**Dehydrogenase/reductase SDR family member 11 (Dhrs11), Mus musculus**

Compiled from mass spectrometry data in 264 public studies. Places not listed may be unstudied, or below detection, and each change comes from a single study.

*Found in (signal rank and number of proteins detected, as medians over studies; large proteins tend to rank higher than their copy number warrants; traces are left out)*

  reticulocytes [no. 420 of 2000 (1 study)]
  small intestine [no. 730 of 6000 (2 studies, 650 to 820)]
  ileum [no. 810 of 6100 (1 study)]
  intestine [no. 900 of 6000 (4 studies, 280 to 1800)]
  jejunum [no. 780 of 4500 (4 studies, 410 to 1100)]
  right atrium [no. 880 of 5500 (2 studies, 730 to 1000)]
  right ventricle [no. 860 of 4800 (4 studies, 700 to 1300)]
  left atrium [no. 920 of 5300 (2 studies, 790 to 1000)]
  left ventricle [no. 900 of 4700 (6 studies, 700 to 1300)]
  neuroblastoma tumor [no. 1300 of 8200 (2 studies, 370 to 2300)]
  small intestine epithelium [no. 980 of 4200 (2 studies, 840 to 1100)]
  proximal colon [no. 1200 of 5900 (1 study)]
  heart [no. 990 of 3800 (30 studies, middle half 870 to 1300)]
  soleus muscle [no. 1100 of 4200 (7 studies, 350 to 1400)]
  large intestine [no. 1400 of 7300 (1 study)]
  distal colon [no. 1300 of 6000 (1 study)]
  cecum [no. 1100 of 4200 (1 study)]
  blood plasma [no. 620 of 1200 (4 studies, 420 to 1500)]
  heart infarct border zone [no. 960 of 2900 (1 study)]
  spleen [no. 1500 of 7000 (10 studies, middle half 1300 to 1600)]
  bone marrow [no. 1200 of 4400 (4 studies, 810 to 2000)]
  diaphragm [no. 1500 of 6100 (1 study)]
  femur [no. 1600 of 6200 (1 study)]
  muscle [no. 1200 of 3500 (2 studies, 1100 to 1300)]
  intestinal organoids [no. 1300 of 4400 (2 studies, 1200 to 1500)]
  heart left ventricle [no. 1100 of 2900 (7 studies, 600 to 2500)]
  pelvis [no. 1600 of 6100 (1 study)]
  cardiomyocytes [no. 1300 of 3900 (2 studies, 930 to 1700)]
  intestinal epithelial cells [no. 1800 of 7300 (1 study)]
  adipose tissue [no. 1800 of 6500 (1 study)]
  gonadal adipose tissue [no. 1800 of 6400 (1 study)]
  forearm bone [no. 1900 of 6400 (1 study)]
  liver [no. 1700 of 5100 (75 studies, middle half 1400 to 2200)]
  skeletal muscle [no. 1500 of 3800 (9 studies, middle half 1300 to 2100)]
  intestinal crypts [no. 1600 of 4100 (1 study)]
  round spermatids [no. 2000 of 6100 (2 studies, 820 to 3200)]
  lung [no. 2000 of 5800 (15 studies, middle half 1600 to 2300)]
  calvaria [no. 1800 of 4600 (1 study)]
  sperm [no. 1700 of 3800 (2 studies, 1600 to 1700)]
  gastrocnemius muscle [no. 1700 of 3800 (4 studies, 1100 to 2000)]
  stomach [no. 2400 of 7700 (3 studies, 2000 to 5100)]
  colon [no. 1900 of 4800 (7 studies, 1100 to 5600)]
  brown adipose tissue [no. 2000 of 5300 (6 studies, 1300 to 3000)]
  preosteoclasts [no. 2200 of 5600 (1 study)]
  aorta [no. 1900 of 4200 (2 studies, 1200 to 2500)]
  splenic red pulp macrophages [no. 2300 of 6400 (1 study)]
  fetal liver HSPCs [no. 1800 of 3800 (1 study)]
  N9 microglia [no. 2400 of 6300 (1 study)]
  primary hepatocytes [no. 2100 of 4900 (2 studies, 1800 to 2400)]
  tibialis anterior muscle [no. 1600 of 3000 (1 study)]
  subcutaneous adipose tissue [no. 2400 of 6200 (2 studies, 1300 to 3500)]
  epididymal white adipose tissue [no. 2200 of 5300 (4 studies, 1300 to 4200)]
  visceral adipose tissue [no. 2400 of 6300 (2 studies, 1300 to 3500)]
  kidney [no. 2300 of 5800 (18 studies, middle half 1900 to 2800)]
  rectus femoris muscle [no. 1600 of 2700 (1 study)]
  synovial fluid cells [no. 1800 of 3100 (1 study)]
  quadriceps muscle [no. 2100 of 4200 (2 studies, 1900 to 2400)]
  submandibular gland [no. 2100 of 3900 (1 study)]
  Paneth cells [no. 2300 of 4600 (1 study)]
  testis [no. 3000 of 7800 (4 studies, 660 to 3300)]
  hepatocytes [no. 2600 of 5800 (4 studies, 1600 to 3300)]
  colon epithelial cells [no. 3000 of 6800 (3 studies, 1500 to 3800)]
  subcutaneous white adipose tissue [no. 2900 of 6100 (3 studies, 1800 to 3400)]
  Paneth cells (Mus musculus with Salmonella enterica) [no. 2500 of 4600 (1 study)]
  lung neutrophils [no. 2400 of 4200 (1 study)]
  kidney tubules [no. 3000 of 6100 (2 studies, 2400 to 3500)]
  mast cells [no. 3200 of 6600 (1 study)]
  hippocampus [no. 3400 of 6700 (2 studies, 2900 to 3900)]
  CD8+ T cells [no. 3400 of 6700 (4 studies, 260 to 4900)]
  IMG microglial cells [no. 3700 of 7700 (2 studies, 2300 to 5100)]
  cerebellum [no. 3400 of 6300 (2 studies, 2500 to 4200)]
  cerebral cortex [no. 3500 of 6800 (1 study)]
  cancer-associated fibroblasts [no. 3200 of 5500 (1 study)]
  sublingual gland [no. 2700 of 3900 (1 study)]
  microglia [no. 3700 of 7000 (3 studies, 3500 to 5200)]
  skin fibroblasts [no. 3200 of 5400 (1 study)]
  astrocytes [no. 3700 of 6800 (2 studies, 3500 to 3900)]
  cytotoxic T cells [no. 3600 of 6300 (2 studies)]
  colon epithelium (Mus musculus with Citrobacter rodentium) [no. 3600 of 6300 (1 study)]
  embryonic fibroblasts [no. 4100 of 7900 (4 studies, 3400 to 5200)]
  cortex [no. 3800 of 6700 (1 study)]
  B16 cells [no. 3500 of 5600 (1 study)]
  thymus [no. 4200 of 8000 (1 study)]
  brain endothelial cells [no. 4000 of 7200 (1 study)]
  ovary [no. 4000 of 6900 (2 studies, 3500 to 4600)]
  thalamus [no. 4500 of 8800 (1 study)]
  forebrain [no. 4200 of 7600 (1 study)]
  cortical astrocytes [no. 4000 of 6500 (1 study)]
  glomeruli [no. 4900 of 9700 (1 study)]
  mini-oocytes [no. 3900 of 6000 (1 study)]
  glomerulus [no. 4300 of 7200 (2 studies, 4200 to 4400)]
  CD4+ T cells [no. 3800 of 5600 (1 study)]
  blood progenitor cells [no. 4700 of 8300 (1 study)]
  brain [no. 4700 of 8400 (4 studies, 2800 to 5700)]
  bone marrow inflammatory monocytes [no. 4400 of 6700 (1 study)]
  thoracic aorta [no. 4800 of 7900 (1 study)]
  kidney glomerulus [no. 5100 of 8800 (1 study)]
  pancreas [no. 5000 of 7400 (2 studies, 4700 to 5200)]
  spinal cord macrophages [no. 5500 of 8400 (1 study)]
  BV-2 cells [no. 5400 of 8100 (1 study)]

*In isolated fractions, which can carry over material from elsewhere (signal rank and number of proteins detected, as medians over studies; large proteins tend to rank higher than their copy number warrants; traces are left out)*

  small intestine, extracellular vesicles [no. 180 of 900 (1 study)]
  gastrocnemius muscle, soluble fraction [no. 1200 of 4300 (1 study)]
  liver, cytoplasm [no. 1600 of 6600 (1 study)]

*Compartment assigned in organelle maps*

  cytoplasm (UniProt gives secreted) [liver]

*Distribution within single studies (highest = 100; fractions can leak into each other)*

  microglia 100, BV-2 cells 24, cultured microglia 10
  liver 100, kidney 74, brain 43
  small intestine 100, heart 96, bone marrow 82, spleen 77, down to brain 14

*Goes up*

  MYCi361 vs untreated, both activated [primary B cells from mouse lymph nodes]: 1.8× (n=3)
  voluntary wheel running vs sedentary, female mice at ZT4 [biceps femoris muscle of young mice]: 1.5× (n=3)
  mTOR inhibitor (2 days) vs normal E4.5 [single pre-implantation mouse embryos]: 1.7× (n=5)
  mTOR inhibitor (5 days) vs normal E4.5 [single pre-implantation mouse embryos]: 1.6× (n=4)
  FOXO inhibitor vs none, both under mTOR inhibitor for 2 days [single pre-implantation mouse embryos]: 1.9× (n=5)
  FOXO inhibitor vs none, both under mTOR inhibitor for 5 days [single pre-implantation mouse embryos]: 2.7× (n=4)
  FOXO inhibitor vs none, both with L-carnitine under mTOR inhibitor for 5 days [single pre-implantation mouse embryos]: 1.8× (n=5)
  5 days after Trypanosoma brucei brucei infection vs before infection, in control Black mice [blood plasma of C57BL/6 (Black) mice]: 4.5× (n=4)
  5 days after Trypanosoma brucei brucei infection vs before infection, in haptoglobin-knockout mice [blood plasma of haptoglobin-knockout mice]: 5.4× (n=4)
  germ-free vs conventional microbiota [cecum of adult female C57BL/6J mice]: 1.9× (n=7)
  COX10 knockout vs wild type [gastrocnemius muscle of adult male mice]: 1.9× (n=3)
  differentiated enterocyte-like state (Wnt inhibition with IWP-2) vs crypt-like state (Wnt stimulation with CHIR99021) [mini-gut organoids grown from mouse Lgr5+ intestinal stem cells in Matrigel]: 160× (n=3)
  differentiated (Wnt inhibition, IWP-2) vs crypt-like (Wnt stimulation, CHIR99021) [mini-gut organoids grown in Matrigel from mouse Lgr5+ intestinal stem cells]: 180× (n=3)
  4-OHT-induced Cdk8 deletion (Cdk8/19 knockout) vs ethanol vehicle [small intestinal organoids from VillinCreER T2 Cdk8 flox/flox Cdk19 knockout mice]: 2.1× (n=3)
  4 weeks vs 1 week of age [kidney of C57BL/6J mice]: 3.5× (n=10)
  4 weeks vs 1 week of age [liver of C57BL/6J mice]: 2.2× (n=10)
  IgE, IL-4 and IL-33 vs untreated [cultured primary mouse mast cells]: 1.7× (n=4)
  beta-cell Vps41 knockout vs floxed control [pancreatic islets of female mice]: 5.1× (n=3)
  cold (5 °C) vs thermoneutral (30 °C), 3 weeks [subcutaneous white adipose tissue of male C57BL/6J mice]: 2.1× (n=5)

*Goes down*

  activated vs naive [primary B cells from mouse lymph nodes]: 1.7× (n=3)
  anti-CD40 + IL-4 (40 h) vs naive [B cells purified from lymph nodes of adult C57BL/6 mice]: 1.7× (n=3)
  anti-IgM (40 h) vs naive [B cells purified from lymph nodes of adult C57BL/6 mice]: 1.5× (n=3)
  anti-IgM + anti-CD40 (40 h) vs naive [B cells purified from lymph nodes of adult C57BL/6 mice]: 1.9× (n=3)
  anti-IgM + anti-CD40 + IL-4 (40 h) vs naive [B cells purified from lymph nodes of adult C57BL/6 mice]: 1.7× (n=3)
  anti-IgM + IL-4 (40 h) vs naive [B cells purified from lymph nodes of adult C57BL/6 mice]: 1.7× (n=3)
  12 days after Trypanosoma brucei brucei infection vs before infection, in haptoglobin-knockout mice [blood plasma of haptoglobin-knockout mice]: 3.8× (n=3)
  Candida albicans infection (5 days) vs PBS injection [flow-sorted bone marrow neutrophils of adult mice]: 2.3× (n=3)
  wild-type C. rodentium-attached cells (6 dpi) vs uninfected [EpCAM+ colonic epithelial cells sorted from distal colon of C57BL/6 mice]: 3.8× (n=3)
  CRM12 C. rodentium-attached cells (6 dpi) vs uninfected [EpCAM+ colonic epithelial cells sorted from distal colon of C57BL/6 mice]: 3.2× (n=3)
  CYLD-deficient vs wild-type, day 3 of reprogramming [mouse embryonic fibroblasts and early iPSC colonies during reprogramming with Yamanaka factors]: 1.8× (n=3)
  CYLD-deficient vs wild-type, day 4 of reprogramming [mouse embryonic fibroblasts and early iPSC colonies during reprogramming with Yamanaka factors]: 2.4× (n=3)
  wild-type Citrobacter rodentium infection vs uninfected [intestinal epithelial cells isolated from the colon of mice]: 2.1× (n=2)
  unilateral ureteral obstruction vs sham operation [kidney of adult mice]: quantified only in Sham (n=5)
  CCl4 vs olive oil control [liver of male C57BL/6 mice]: 1.4× (n=3)
  hepatocyte Tsc1 knockout vs wild type [livers of adult female mice after 24 h fasting]: 1.3× (n=4)
  hepatocyte Tsc1 knockout with RagA GTP vs wild type [livers of adult female mice after 24 h fasting]: 1.6× (n=4)
  bleomycin-induced fibrosis at day 28 vs healthy day 0 [lung tissue of mice]: 1.8× (n=4)
  treated vs untreated [proximal colon of mice]: 1.5× (n=8)
  Maea conditional knockout (Vav1-Cre) vs wild type [sorted blood reticulocytes of mice]: 1.4× (n=2)
  Pkp2 conditional knockout vs control [right ventricle of mice]: 1.5× (n=5)

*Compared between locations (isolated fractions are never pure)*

  cTECs vs mTECs [Mus musculus]: 1.5× higher (n=3)
  kidney vs brain [Mus musculus]: 1.7× higher (n=2)
  kidney vs liver, ZT10 [Mus musculus nuclear extract]: 1.9× lower (n=3)
  Lgr5-high cells vs Lgr5-low cells [Mus musculus]: 2.5× lower (n=12)
  liver vs brain [Mus musculus]: 2.3× higher (n=2)
  lung vs liver, ZT7 [Mus musculus nuclear extract]: 4.1× higher (n=3)